# 2-Hydroxy-4-(methylthio)butanoic acid

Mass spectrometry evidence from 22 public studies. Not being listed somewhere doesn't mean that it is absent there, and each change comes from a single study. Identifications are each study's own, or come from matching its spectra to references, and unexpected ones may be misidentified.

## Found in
* blood plasma (Homo sapiens) [8 studies]
* blood serum (Mus musculus) [3 studies]
* larva (Danio rerio) [1 study]
* urine (Homo sapiens) [1 study]
* HOG cells (Homo sapiens) [1 study]
* feces (Homo sapiens) [1 study]
* cecum (Mus musculus with Escherichia coli) [1 study]
* cecum (Mus musculus) [1 study]
* colon contents (Mus musculus) [1 study]
* cecal contents (Mus musculus) [1 study]
* rumen fluid (Ovis aries) [1 study]
* urine (Rattus norvegicus) [1 study]
* blood plasma (Rattus norvegicus) [1 study]
* feces (microbial community with Homo sapiens) [1 study]

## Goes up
* septic shock vs ambulatory controls, in plasma from adult humans: 2.9× (n=19)
* bacteremia without sepsis vs ambulatory controls, in plasma from adult humans: 2.1× (n=18)

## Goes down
* amoxicillin vs vehicle, in luminal contents of the cecum of C57BL/6 mice: 2.8× (n=6)
* amoxicillin vs vehicle, in luminal contents of the colon of C57BL/6 mice: 5.7× (n=5)
* amoxicillin vs vehicle, in luminal contents of the distal small intestine of C57BL/6 mice: 2.9× (n=6)
* BAY 2402234 vs DMSO, in empty-vector cells, in human HOG oligodendroglioma cells expressing empty vector: 1.7× (n=8)